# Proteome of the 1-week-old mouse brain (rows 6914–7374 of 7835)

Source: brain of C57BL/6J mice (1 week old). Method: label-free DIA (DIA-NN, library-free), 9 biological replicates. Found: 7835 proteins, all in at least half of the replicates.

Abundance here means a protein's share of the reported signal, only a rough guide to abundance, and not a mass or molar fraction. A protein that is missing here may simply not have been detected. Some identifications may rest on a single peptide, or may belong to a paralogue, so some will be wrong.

6914. Pde3a [Q9Z0X4]  4.3 ppm, detected in 8 of 9
6915. Aqp11 [Q8BHH1]  4.3 ppm
6916. Mlip [Q5FW52]  4.3 ppm, detected in 6 of 9
6917. Rtf2 [Q99K95]  4.3 ppm
6918. Nubpl [Q9CWD8]  4.3 ppm
6919. Prag1 [Q571I4]  4.3 ppm
6920. Usp12 [Q9D9M2]  4.3 ppm
6921. Stk38l [Q7TSE6]  4.3 ppm, detected in 8 of 9
6922. Rsbn1 [Q80T69]  4.3 ppm
6923. Ccdc85a [Q5SP85]  4.3 ppm
6924. Krt35 [Q497I4]  4.3 ppm
6925. Llph [Q9D945]  4.3 ppm, detected in 8 of 9
6926. Ncoa3 [O09000]  4.3 ppm, detected in 6 of 9
6927. Ncoa2 [Q61026]  4.3 ppm
6928. Supt7l [Q9CZV5]  4.3 ppm
6929. Mib2 [Q8R516]  4.3 ppm
6930. Slc7a6os [Q7TPE5]  4.2 ppm
6931. Cdkn1c [P49919]  4.2 ppm
6932. Pcdhb14 [Q6PB90]  4.2 ppm
6933. Rcbtb1 [Q6NXM2]  4.2 ppm, detected in 7 of 9
6934. Mif4gd [Q3UBZ5]  4.2 ppm, detected in 7 of 9
6935. Dgcr6 [O35347]  4.2 ppm, detected in 7 of 9
6936. Trim16 [Q99PP9]  4.2 ppm, detected in 8 of 9
6937. Slc6a5 [Q761V0]  4.2 ppm
6938. Noa1 [Q9JJG9]  4.2 ppm
6939. Eif2ak2 [Q03963]  4.2 ppm
6940. Tmppe [D3Z286]  4.2 ppm
6941. Prkdc [P97313]  4.2 ppm
6942. Pigq [Q9QYT7]  4.2 ppm
6943. Slc22a8 [O88909]  4.2 ppm
6944. Cdc42se1 [Q8BHL7]  4.2 ppm, detected in 7 of 9
6945. Rfx3 [P48381]  4.2 ppm
6946. Zfp869 [Q9DC47]  4.2 ppm, detected in 5 of 9
6947. Jakmip2 [D3YXK0]  4.2 ppm
6948. Imp4 [Q8VHZ7]  4.2 ppm, detected in 6 of 9
6949. Garre1 [Q8C5X1]  4.2 ppm, detected in 7 of 9
6950. Dcp2 [Q9CYC6]  4.2 ppm, detected in 6 of 9
6951. Slitrk4 [Q810B8]  4.2 ppm
6952. Med24 [Q99K74]  4.2 ppm
6953. Fem1aa [Q9Z2G1]  4.2 ppm, detected in 8 of 9
6954. Znf318 [Q99PP2]  4.2 ppm
6955. Usp30 [Q3UN04]  4.2 ppm
6956. Abca1 [P41233]  4.2 ppm
6957. Ankrd6 [Q69ZU8]  4.2 ppm, detected in 5 of 9
6958. Enpp2 [Q9R1E6]  4.1 ppm
6959. Ero1b [Q8R2E9]  4.1 ppm, detected in 7 of 9
6960. Cntnap3 [E9PY62]  4.1 ppm
6961. Vwf [Q8CIZ8]  4.1 ppm
6962. P10404 – MLV-related proviral Env polyprotein  4.1 ppm
6963. Igsf9b [E9PZ19]  4.1 ppm
6964. Lsm5 [P62322]  4.1 ppm
6965. Cdkn2c [Q60772]  4.1 ppm, detected in 8 of 9
6966. Tut1 [Q8R3F9]  4.1 ppm
6967. Taf6 [Q62311]  4.1 ppm
6968. Nsun6 [Q7TS68]  4.1 ppm
6969. Zgpat [Q8VDM1]  4.1 ppm
6970. Fstl5 [Q8BFR2]  4.1 ppm
6971. Armcx6 [Q8K3A6]  4.1 ppm, detected in 7 of 9
6972. Phf21a [Q6ZPK0]  4.1 ppm
6973. Fam185a [Q7TPD2]  4.1 ppm
6974. Cfd [P03953]  4.1 ppm, detected in 5 of 9
6975. Sox2 [P48432]  4.1 ppm, detected in 8 of 9
6976. Appbp2 [Q9DAX9]  4.1 ppm
6977. Tesl1 [B1AXB9]  4.1 ppm, detected in 7 of 9
6978. Lingo3 [Q6GQU6]  4.1 ppm
6979. Q5EBG8 – Uncharacterized protein C1orf50 homolog  4.1 ppm
6980. Mvp [Q9EQK5]  4.1 ppm, detected in 7 of 9
6981. Smg7 [Q5RJH6]  4 ppm
6982. Snx14 [Q8BHY8]  4 ppm
6983. Dph6 [Q9CQ28]  4 ppm
6984. Cox4i2 [Q91W29]  4 ppm
6985. Evi5 [P97366]  4 ppm
6986. Bmpr1a [P36895]  4 ppm
6987. Haus7 [Q8BKT8]  4 ppm
6988. Anapc11 [Q9CPX9]  4 ppm
6989. Zfp57 [Q8C6P8]  4 ppm
6990. Zfy2 [P20662]  4 ppm
6991. Mpp7 [Q8BVD5]  4 ppm
6992. Lmo4 [P61969]  4 ppm
6993. Pawr [Q925B0]  4 ppm
6994. Ap4s1 [Q9WVL1]  4 ppm
6995. Zfyve9 [A2A8R0]  4 ppm
6996. Rbm33 [Q9CXK9]  4 ppm, detected in 6 of 9
6997. Taf4 [E9QAP7]  4 ppm, detected in 8 of 9
6998. Ufsp1 [Q9CZP0]  4 ppm, detected in 7 of 9
6999. Eepd1 [Q3TGW2]  4 ppm, detected in 6 of 9
7000. Kiaa2013 [Q91X21]  4 ppm
7001. Dennd4a [E9Q8V6]  4 ppm, detected in 8 of 9
7002. Tmem63c [Q8CBX0]  4 ppm
7003. Ap4e1 [Q80V94]  3.9 ppm
7004. Suz12 [Q80U70]  3.9 ppm, detected in 8 of 9
7005. Akap13 [E9Q394]  3.9 ppm
7006. Polr2m [Q6P6I6]  3.9 ppm
7007. Pex13 [Q9D0K1]  3.9 ppm
7008. Ube2c [Q9D1C1]  3.9 ppm, detected in 7 of 9
7009. Fem1b [Q9Z2G0]  3.9 ppm
7010. Unc5a [Q8K1S4]  3.9 ppm
7011. Tmem177 [Q8BPE4]  3.9 ppm, detected in 6 of 9
7012. Rbm45 [Q8BHN5]  3.9 ppm
7013. Ca10 [P61215]  3.9 ppm
7014. Gprc5b [Q923Z0]  3.9 ppm
7015. Mcoln3 [Q8R4F0]  3.9 ppm, detected in 8 of 9
7016. Trak1 [Q6PD31]  3.9 ppm, detected in 7 of 9
7017. Tmem59 [Q9QY73]  3.9 ppm
7018. Adam15 [O88839]  3.9 ppm, detected in 7 of 9
7019. Slc14a2 [Q8R4T9]  3.9 ppm, detected in 5 of 9
7020. Tbc1d1 [Q60949]  3.9 ppm
7021. Kifc2 [O08672]  3.9 ppm
7022. Emg1 [O35130]  3.9 ppm, detected in 5 of 9
7023. Antkmt [Q501J2]  3.9 ppm, detected in 5 of 9
7024. Cd82 [P40237]  3.9 ppm
7025. Slc41a3 [Q921R8]  3.9 ppm, detected in 8 of 9
7026. Fn3k [Q9ER35]  3.9 ppm, detected in 6 of 9
7027. Slc35f2 [Q7TML3]  3.9 ppm, detected in 8 of 9
7028. Sirt3 [Q8R104]  3.9 ppm, detected in 7 of 9
7029. Urgcp [Q5NCI0]  3.9 ppm, detected in 8 of 9
7030. Baiap3 [Q80TT2]  3.9 ppm, detected in 7 of 9
7031. Fam210a [Q8BGY7]  3.9 ppm
7032. Sesn3 [Q9CYP7]  3.9 ppm
7033. Ccdc184 [Q8BMK5]  3.9 ppm
7034. Cir1 [Q9DA19]  3.9 ppm
7035. Nsmaf [O35242]  3.9 ppm
7036. Phykpl [Q8R1K4]  3.9 ppm, detected in 8 of 9
7037. Ercc1 [P07903]  3.9 ppm
7038. Bin2 [D3Z6Q9]  3.9 ppm
7039. Map3k3 [Q61084]  3.9 ppm, detected in 6 of 9
7040. Fbxo9 [Q8BK06]  3.9 ppm
7041. Ep400 [Q8CHI8]  3.9 ppm
7042. Csmd3 [Q80T79]  3.8 ppm
7043. Caap1 [Q8VDY9]  3.8 ppm
7044. Suds3 [Q8BR65]  3.8 ppm
7045. Mast4 [Q811L6]  3.8 ppm
7046. Cd248 [Q91V98]  3.8 ppm, detected in 6 of 9
7047. Znf787 [Q8BIF9]  3.8 ppm, detected in 8 of 9
7048. Wdr19 [Q3UGF1]  3.8 ppm
7049. Cdkn2d [Q60773]  3.8 ppm, detected in 8 of 9
7050. Setd2 [E9Q5F9]  3.8 ppm
7051. St3gal1 [P54751]  3.8 ppm, detected in 6 of 9
7052. Fam110a [Q8R184]  3.8 ppm, detected in 6 of 9
7053. Dhx35 [A2ACQ1]  3.8 ppm
7054. Fzd1 [O70421]  3.8 ppm, detected in 5 of 9
7055. Itpkb [B2RXC2]  3.8 ppm, detected in 8 of 9
7056. Tyw3 [Q8BSA9]  3.8 ppm, detected in 8 of 9
7057. Grik2 [P39087]  3.8 ppm
7058. Slc12a6 [Q924N4]  3.8 ppm
7059. Znf592 [Q8BHZ4]  3.8 ppm
7060. Rab32 [Q9CZE3]  3.8 ppm, detected in 6 of 9
7061. Cdr2l [A2A6T1]  3.8 ppm, detected in 8 of 9
7062. Lsg1 [Q3UM18]  3.8 ppm, detected in 6 of 9
7063. Ankrd34b [Q3UUF8]  3.8 ppm, detected in 8 of 9
7064. Gle1 [Q8R322]  3.8 ppm
7065. Q8R3Y5 – Uncharacterized protein C19orf47 homolog  3.7 ppm
7066. Clec16a [Q80U30]  3.7 ppm, detected in 8 of 9
7067. Cmc2 [Q8K199]  3.7 ppm, detected in 5 of 9
7068. Stmn4 [P63042]  3.7 ppm
7069. Paqr3 [Q6TCG8]  3.7 ppm
7070. Fbxw8 [Q8BIA4]  3.7 ppm, detected in 6 of 9
7071. Rab28 [Q99KL7]  3.7 ppm, detected in 8 of 9
7072. Adgrb2 [Q8CGM1]  3.7 ppm
7073. Ly6c1 [P0CW02]  3.7 ppm, detected in 7 of 9
7074. Mgat1 [P27808]  3.7 ppm
7075. Minar2 [Q8C4X7]  3.7 ppm
7076. Tafa1 [Q7TPG8]  3.7 ppm
7077. Fam110b [Q8C739]  3.7 ppm
7078. Cdh20 [Q9Z0M3]  3.7 ppm
7079. Cdc27 [A2A6Q5]  3.7 ppm
7080. Ap4b1 [Q9WV76]  3.7 ppm
7081. Pld2 [P97813]  3.7 ppm
7082. Golim4 [Q8BXA1]  3.7 ppm, detected in 7 of 9
7083. Tusc1 [Q673H1]  3.7 ppm
7084. Ddr1 [Q03146]  3.7 ppm, detected in 7 of 9
7085. Tmem62 [Q8BXJ9]  3.7 ppm
7086. Shf [Q8CG80]  3.7 ppm
7087. Kdm6a [O70546]  3.7 ppm
7088. Hcn4 [O70507]  3.7 ppm
7089. Gpn3 [Q9D3W4]  3.7 ppm, detected in 8 of 9
7090. Noc4l [Q8BHY2]  3.7 ppm
7091. Rbpj [P31266]  3.7 ppm, detected in 7 of 9
7092. Nek3 [Q9R0A5]  3.7 ppm, detected in 7 of 9
7093. Tmem192 [Q9CXT7]  3.7 ppm, detected in 7 of 9
7094. Lrrtm4 [Q80XG9]  3.7 ppm, detected in 7 of 9
7095. Lgals8 [Q9JL15]  3.7 ppm
7096. Dysf [Q9ESD7]  3.7 ppm, detected in 6 of 9
7097. Tlk1 [Q8C0V0]  3.6 ppm
7098. Alkbh8 [Q80Y20]  3.6 ppm
7099. Tmem161a [Q8VCA6]  3.6 ppm, detected in 5 of 9
7100. Lrig1 [P70193]  3.6 ppm, detected in 8 of 9
7101. Tmem164 [Q6PHN7]  3.6 ppm
7102. Mblac1 [Q8BWY4]  3.6 ppm
7103. Ca5b [Q9QZA0]  3.6 ppm, detected in 5 of 9
7104. Kirrel1 [Q80W68]  3.6 ppm, detected in 8 of 9
7105. Mrpl42 [Q9CPV3]  3.6 ppm, detected in 5 of 9
7106. Jmjd7 [P0C872]  3.6 ppm
7107. Alkbh5 [Q3TSG4]  3.6 ppm, detected in 7 of 9
7108. Gins4 [Q99LZ3]  3.6 ppm, detected in 6 of 9
7109. Ly75 [Q60767]  3.6 ppm
7110. Higd1b [Q99JY6]  3.6 ppm, detected in 7 of 9
7111. Pola1 [P33609]  3.6 ppm, detected in 6 of 9
7112. Prox1 [P48437]  3.6 ppm, detected in 8 of 9
7113. Ep300 [B2RWS6]  3.6 ppm
7114. Steep1 [Q8VDP2]  3.6 ppm
7115. Pcdhgc4 [Q91XX0]  3.6 ppm
7116. Scap [Q6GQT6]  3.6 ppm
7117. Nyap1 [Q6PFX7]  3.6 ppm
7118. Lix1l [Q8BQ89]  3.6 ppm, detected in 6 of 9
7119. Fam241a [Q9CZL2]  3.6 ppm, detected in 5 of 9
7120. Htra1 [Q9R118]  3.6 ppm
7121. Lpl [P11152]  3.6 ppm
7122. Klhl20 [Q8VCK5]  3.6 ppm
7123. Ksr2 [Q3UVC0]  3.6 ppm
7124. Plpp7 [Q91WB2]  3.6 ppm
7125. Pld1 [Q9Z280]  3.5 ppm
7126. Zfp82 [Q6P9Y7]  3.5 ppm, detected in 5 of 9
7127. Heph [Q9Z0Z4]  3.5 ppm, detected in 7 of 9
7128. Pstpip1 [P97814]  3.5 ppm, detected in 7 of 9
7129. Ap4m1 [Q9JKC7]  3.5 ppm, detected in 7 of 9
7130. Dop1a [Q8BL99]  3.5 ppm
7131. Naa80 [Q9R123]  3.5 ppm, detected in 8 of 9
7132. Gabra4 [Q9D6F4]  3.5 ppm
7133. Pigb [Q9JJQ0]  3.5 ppm
7134. Ogfod1 [Q3U0K8]  3.5 ppm
7135. Arhgap10 [Q6Y5D8]  3.5 ppm, detected in 7 of 9
7136. Miga1 [Q4QQM5]  3.5 ppm, detected in 7 of 9
7137. Scube2 [Q9JJS0]  3.5 ppm, detected in 8 of 9
7138. Dhx8 [A2A4P0]  3.5 ppm
7139. Hmga2 [P52927]  3.5 ppm, detected in 8 of 9
7140. Gprasp2 [Q8BUY8]  3.5 ppm
7141. Cactin [Q9CS00]  3.5 ppm
7142. Utp6 [Q8VCY6]  3.5 ppm, detected in 8 of 9
7143. Cyp2d22 [Q9JKY7]  3.5 ppm, detected in 8 of 9
7144. Plaat3 [Q8R3U1]  3.5 ppm, detected in 5 of 9
7145. Calcrl [Q9R1W5]  3.4 ppm, detected in 8 of 9
7146. Zeb1 [Q64318]  3.4 ppm, detected in 8 of 9
7147. Kbtbd4 [Q8R179]  3.4 ppm
7148. Kif3c [O35066]  3.4 ppm
7149. Fgd5 [Q80UZ0]  3.4 ppm, detected in 7 of 9
7150. Mapkap1 [Q8BKH7]  3.4 ppm
7151. Ifit3 [Q64345]  3.4 ppm, detected in 5 of 9
7152. Wdr35 [Q8BND3]  3.4 ppm
7153. Tbc1d12 [Q6A039]  3.4 ppm
7154. Arhgap24 [Q8C4V1]  3.4 ppm, detected in 5 of 9
7155. Sntb1 [Q99L88]  3.4 ppm
7156. Pank3 [Q8R2W9]  3.4 ppm, detected in 6 of 9
7157. Tmem135 [Q9CYV5]  3.4 ppm, detected in 6 of 9
7158. Strada [Q3UUJ4]  3.4 ppm
7159. Nol8 [Q3UHX0]  3.4 ppm
7160. Ddx19b [Q8BZY3]  3.4 ppm
7161. Fv1 [P70213]  3.4 ppm, detected in 8 of 9
7162. Irgm1 [Q60766]  3.4 ppm, detected in 8 of 9
7163. Slc9a8 [Q8R4D1]  3.4 ppm
7164. Atg2a [Q6P4T0]  3.4 ppm
7165. Ddx27 [Q921N6]  3.4 ppm, detected in 6 of 9
7166. C1galt1 [Q9JJ06]  3.4 ppm
7167. Ccdc88c [Q6VGS5]  3.4 ppm
7168. Ppp1r16a [Q923M0]  3.4 ppm
7169. Jph1 [Q9ET80]  3.4 ppm, detected in 8 of 9
7170. Sdhaf1 [Q3U276]  3.4 ppm, detected in 6 of 9
7171. Foxk2 [Q3UCQ1]  3.4 ppm
7172. Brpf3 [B2KF05]  3.4 ppm, detected in 8 of 9
7173. Kank3 [Q9Z1P7]  3.4 ppm, detected in 6 of 9
7174. Dennd4b [Q3U1Y4]  3.4 ppm, detected in 8 of 9
7175. Fbxl19 [Q6PB97]  3.4 ppm
7176. Lrrc14 [Q8VC16]  3.4 ppm
7177. Stradb [Q8K4T3]  3.3 ppm
7178. Slc38a10 [Q5I012]  3.3 ppm, detected in 6 of 9
7179. Usp13 [Q5BKP2]  3.3 ppm
7180. Ngdn [Q9DB96]  3.3 ppm, detected in 7 of 9
7181. Cdh5 [P55284]  3.3 ppm, detected in 6 of 9
7182. Trpc4 [Q9QUQ5]  3.3 ppm
7183. Ptcd1 [Q8C2E4]  3.3 ppm, detected in 6 of 9
7184. Ptgs1 [P22437]  3.3 ppm
7185. Znf24 [Q91VN1]  3.3 ppm, detected in 8 of 9
7186. Scyl3 [Q9DBQ7]  3.3 ppm
7187. F3 [P20352]  3.3 ppm, detected in 5 of 9
7188. Cacnb2 [Q8CC27]  3.3 ppm, detected in 7 of 9
7189. Tpcn1 [Q9EQJ0]  3.3 ppm, detected in 8 of 9
7190. Glce [Q9EPS3]  3.3 ppm
7191. Nek1 [P51954]  3.3 ppm
7192. Zcchc3 [Q8BPK2]  3.3 ppm
7193. Slitrk6 [Q8C110]  3.3 ppm
7194. Nsmce2 [Q91VT1]  3.3 ppm, detected in 6 of 9
7195. Zhx2 [Q8C0C0]  3.3 ppm
7196. Enpp1 [P06802]  3.3 ppm
7197. Unc13b [Q9Z1N9]  3.3 ppm, detected in 7 of 9
7198. Obsl1 [D3YYU8]  3.3 ppm, detected in 5 of 9
7199. Selenop [P70274]  3.3 ppm, detected in 5 of 9
7200. Drosha [Q5HZJ0]  3.3 ppm, detected in 5 of 9
7201. Pkd2 [O35245]  3.3 ppm, detected in 5 of 9
7202. Dock6 [Q8VDR9]  3.3 ppm
7203. N4bp1 [Q6A037]  3.3 ppm
7204. Ntn1 [O09118]  3.3 ppm, detected in 7 of 9
7205. Icmt [Q9EQK7]  3.3 ppm
7206. Ebag9 [Q9D0V7]  3.3 ppm
7207. Phlpp1 [Q8CHE4]  3.2 ppm
7208. Slc6a3 [Q61327]  3.2 ppm, detected in 6 of 9
7209. Dgcr8 [Q9EQM6]  3.2 ppm, detected in 8 of 9
7210. Actr8 [Q8R2S9]  3.2 ppm, detected in 8 of 9
7211. Pcsk1 [P63239]  3.2 ppm
7212. N4bp2 [F8VQG7]  3.2 ppm
7213. Snx33 [Q4VAA7]  3.2 ppm
7214. Wars2 [Q9CYK1]  3.2 ppm, detected in 8 of 9
7215. Znf219 [Q6IQX8]  3.2 ppm
7216. Znf609 [Q8BZ47]  3.2 ppm
7217. Wdr24 [Q8CFJ9]  3.2 ppm
7218. Clasrp [Q8CFC7]  3.2 ppm, detected in 7 of 9
7219. Pdgfrb [P05622]  3.2 ppm, detected in 6 of 9
7220. Hace1 [Q3U0D9]  3.2 ppm
7221. Glrb [P48168]  3.2 ppm, detected in 8 of 9
7222. Rbmx2 [Q8R0F5]  3.2 ppm
7223. Peak1 [Q69Z38]  3.2 ppm
7224. Hdac8 [Q8VH37]  3.2 ppm
7225. Fam174a [Q9D3L0]  3.2 ppm
7226. Mief2 [Q5NCS9]  3.2 ppm, detected in 7 of 9
7227. Gigyf1 [Q99MR1]  3.2 ppm
7228. Znf521 [Q6KAS7]  3.2 ppm
7229. Ecd [Q9CS74]  3.2 ppm
7230. Cnot8 [Q9D8X5]  3.2 ppm, detected in 6 of 9
7231. Fam117b [Q3U3E2]  3.2 ppm
7232. Mfsd3 [Q5U419]  3.2 ppm, detected in 7 of 9
7233. Acvr1b [Q61271]  3.2 ppm
7234. St3gal5 [O88829]  3.1 ppm, detected in 8 of 9
7235. Ralgapa2 [A3KGS3]  3.1 ppm, detected in 8 of 9
7236. Rbm19 [Q8R3C6]  3.1 ppm
7237. Dixdc1 [Q80Y83]  3.1 ppm
7238. Atg101 [Q9D8Z6]  3.1 ppm
7239. Msantd2 [Q6NZR2]  3.1 ppm
7240. Dnajc30 [P59041]  3.1 ppm, detected in 5 of 9
7241. Lipt1 [Q8VCM4]  3.1 ppm
7242. Apbb2 [Q9DBR4]  3.1 ppm, detected in 8 of 9
7243. Pus7l [Q8CE46]  3.1 ppm, detected in 8 of 9
7244. Gal3st3 [P61315]  3.1 ppm
7245. Patl1 [Q3TC46]  3.1 ppm, detected in 7 of 9
7246. Mctp1 [E9PV86]  3.1 ppm
7247. Nfic [P70255]  3.1 ppm, detected in 8 of 9
7248. Nmnat1 [Q9EPA7]  3.1 ppm, detected in 8 of 9
7249. Tpst1 [O70281]  3.1 ppm
7250. Zfand5 [O88878]  3.1 ppm
7251. Naf1 [Q3UMQ8]  3.1 ppm
7252. Mpdz [Q8VBX6]  3.1 ppm
7253. Ggact [Q923B0]  3.1 ppm
7254. Pop4 [Q9CR08]  3.1 ppm
7255. Lrp8 [Q924X6]  3.1 ppm
7256. Lysmd2 [Q9D7V2]  3.1 ppm, detected in 6 of 9
7257. Disp2 [Q8CIP5]  3.1 ppm
7258. Glb1l [Q8VC60]  3.1 ppm, detected in 6 of 9
7259. Coq10a [E9Q3H6]  3.1 ppm, detected in 5 of 9
7260. Aatf [Q9JKX4]  3.1 ppm
7261. Tm2d1 [Q99MB3]  3.1 ppm
7262. Mto1 [Q923Z3]  3 ppm
7263. Abcc4 [E9Q236]  3 ppm, detected in 8 of 9
7264. Ncapd3 [Q6ZQK0]  3 ppm, detected in 6 of 9
7265. Capn10 [Q9ESK3]  3 ppm
7266. Mid1ip1 [Q9CQ20]  3 ppm
7267. Slc6a15 [Q8BG16]  3 ppm, detected in 8 of 9
7268. Msl2 [Q69ZF8]  3 ppm
7269. Mtrf1l [Q8BJU9]  3 ppm, detected in 7 of 9
7270. Rfx1 [P48377]  3 ppm
7271. Rxrb [P28704]  3 ppm, detected in 6 of 9
7272. Trmt61a [Q80XC2]  3 ppm, detected in 8 of 9
7273. Cript [O70333]  3 ppm, detected in 5 of 9
7274. Inip [Q3TXT3]  3 ppm
7275. Nbn [Q9R207]  3 ppm, detected in 5 of 9
7276. Carmil3 [Q3UFQ8]  3 ppm
7277. Kdm5b [Q80Y84]  3 ppm, detected in 7 of 9
7278. Rbp4 [Q00724]  3 ppm, detected in 7 of 9
7279. Znf629 [Q6A085]  3 ppm, detected in 5 of 9
7280. Bltp2 [Q5SYL3]  3 ppm
7281. Ddx24 [Q9ESV0]  3 ppm, detected in 8 of 9
7282. Ankrd40 [Q5SUE8]  3 ppm, detected in 6 of 9
7283. Lipt2 [Q9D009]  3 ppm
7284. Tasor [Q69ZR9]  3 ppm
7285. Med13 [Q5SWW4]  3 ppm, detected in 5 of 9
7286. Plekha7 [Q3UIL6]  3 ppm, detected in 8 of 9
7287. Tor2a [Q8R1J9]  3 ppm
7288. Cmtm6 [Q9CZ69]  3 ppm, detected in 6 of 9
7289. Rgl2 [Q61193]  3 ppm
7290. Olfm3 [P63056]  3 ppm
7291. Rnf157 [Q3TEL6]  3 ppm
7292. Q8BGK9 – Uncharacterized protein C3orf18 homolog  2.9 ppm, detected in 7 of 9
7293. Cd209g [D3Z5D4]  2.9 ppm, detected in 5 of 9
7294. Mtm1 [Q9Z2C5]  2.9 ppm, detected in 6 of 9
7295. Sumf1 [Q8R0F3]  2.9 ppm, detected in 8 of 9
7296. Tjap1 [Q9DCD5]  2.9 ppm, detected in 5 of 9
7297. Crtc2 [Q3U182]  2.9 ppm, detected in 5 of 9
7298. Kifc3 [O35231]  2.9 ppm, detected in 8 of 9
7299. Ankrd54 [Q91WK7]  2.9 ppm, detected in 7 of 9
7300. Cln6 [Q3U466]  2.9 ppm, detected in 8 of 9
7301. Plekhb1 [Q9QYE9]  2.9 ppm
7302. Nrip3 [Q9JJR9]  2.9 ppm
7303. Sema5a [Q62217]  2.9 ppm
7304. Itm2a [Q61500]  2.9 ppm, detected in 6 of 9
7305. Flywch1 [Q8CI03]  2.9 ppm
7306. Tcirg1 [Q9JHF5]  2.9 ppm, detected in 8 of 9
7307. Unc13c [Q8K0T7]  2.9 ppm, detected in 8 of 9
7308. Pop7 [Q9DCH2]  2.9 ppm
7309. Trim27 [Q62158]  2.9 ppm
7310. Rragd [Q7TT45]  2.9 ppm, detected in 8 of 9
7311. Gbp9 [Q8BTS3]  2.9 ppm, detected in 6 of 9
7312. Kif15 [Q6P9L6]  2.9 ppm, detected in 5 of 9
7313. Fbxo38 [Q8BMI0]  2.9 ppm
7314. Sh3yl1 [O08641]  2.9 ppm, detected in 8 of 9
7315. Pop5 [Q9DB28]  2.9 ppm, detected in 5 of 9
7316. Myo1e [E9Q634]  2.9 ppm, detected in 5 of 9
7317. Tmem222 [Q8BVA2]  2.9 ppm
7318. Fam76a [Q922G2]  2.8 ppm, detected in 7 of 9
7319. Grtp1 [Q9D3N8]  2.8 ppm, detected in 6 of 9
7320. Riox2 [Q8CD15]  2.8 ppm, detected in 8 of 9
7321. Zdhhc13 [Q9CWU2]  2.8 ppm, detected in 6 of 9
7322. Gcfc2 [Q8BKT3]  2.8 ppm, detected in 6 of 9
7323. Cdk5r1 [P61809]  2.8 ppm, detected in 6 of 9
7324. Armcx1 [Q9CX83]  2.8 ppm
7325. Slc25a42 [Q8R0Y8]  2.8 ppm
7326. Foxred1 [Q3TQB2]  2.8 ppm, detected in 5 of 9
7327. Slc35a2 [Q9R0M8]  2.8 ppm
7328. Paip2 [Q9D6V8]  2.8 ppm, detected in 8 of 9
7329. Rbpms [Q9WVB0]  2.8 ppm, detected in 8 of 9
7330. Dusp15 [Q8R4V2]  2.8 ppm, detected in 6 of 9
7331. Sdhaf2 [Q8C6I2]  2.8 ppm, detected in 5 of 9
7332. Bri3 [P28662]  2.8 ppm, detected in 8 of 9
7333. Eif1ad [Q3THJ3]  2.8 ppm, detected in 5 of 9
7334. Mzt1 [Q8BUR9]  2.8 ppm, detected in 8 of 9
7335. Gabpb1 [Q00420]  2.8 ppm, detected in 5 of 9
7336. Map9 [Q3TRR0]  2.8 ppm
7337. Daxx [O35613]  2.8 ppm, detected in 8 of 9
7338. Khdc4 [Q3TCX3]  2.8 ppm, detected in 7 of 9
7339. Slc30a5 [Q8R4H9]  2.8 ppm, detected in 8 of 9
7340. Cyp7b1 [Q60991]  2.8 ppm, detected in 8 of 9
7341. Bach1 [P97302]  2.7 ppm, detected in 5 of 9
7342. Ess2 [O70279]  2.7 ppm, detected in 8 of 9
7343. Deptor [Q570Y9]  2.7 ppm, detected in 8 of 9
7344. Tmem234 [Q8R1E7]  2.7 ppm
7345. Tmem178a [Q9CZ16]  2.7 ppm
7346. Eri1 [Q7TMF2]  2.7 ppm, detected in 7 of 9
7347. Smarca1 [Q6PGB8]  2.7 ppm
7348. Gas6 [Q61592]  2.7 ppm, detected in 6 of 9
7349. Mllt6 [B1AR10]  2.7 ppm
7350. Rapgef6 [Q5NCJ1]  2.7 ppm
7351. Mettl2 [Q8BMK1]  2.7 ppm
7352. Frs2 [Q8C180]  2.7 ppm
7353. Rgp1 [Q8BHT7]  2.7 ppm
7354. Rpusd2 [Q149F1]  2.7 ppm, detected in 8 of 9
7355. Rptn [P97347]  2.7 ppm, detected in 5 of 9
7356. Ppargc1a [O70343]  2.7 ppm
7357. Plod2 [Q9R0B9]  2.7 ppm, detected in 6 of 9
7358. Cebpz [P53569]  2.7 ppm, detected in 7 of 9
7359. Clcn2 [Q9R0A1]  2.7 ppm, detected in 7 of 9
7360. Chd7 [A2AJK6]  2.7 ppm
7361. Gemin8 [Q8BHE1]  2.7 ppm, detected in 7 of 9
7362. Grik5 [Q61626]  2.7 ppm, detected in 7 of 9
7363. Mon1a [Q6PDG8]  2.7 ppm, detected in 6 of 9
7364. Ttc28 [Q80XJ3]  2.7 ppm, detected in 7 of 9
7365. Pno1 [Q9CPS7]  2.7 ppm
7366. Arhgef25 [Q9CWR0]  2.7 ppm, detected in 8 of 9
7367. Vstm2b [Q9JME9]  2.7 ppm
7368. Casc3 [Q8K3W3]  2.7 ppm, detected in 8 of 9
7369. Fcf1 [Q9CTH6]  2.7 ppm, detected in 8 of 9
7370. Otud5 [Q3U2S4]  2.7 ppm
7371. Rmdn2 [Q8BSE0]  2.7 ppm
7372. Cfb [P04186]  2.7 ppm, detected in 8 of 9
7373. Ttc33 [Q9D6K7]  2.7 ppm
7374. Pgap3 [A2A559]  2.7 ppm, detected in 7 of 9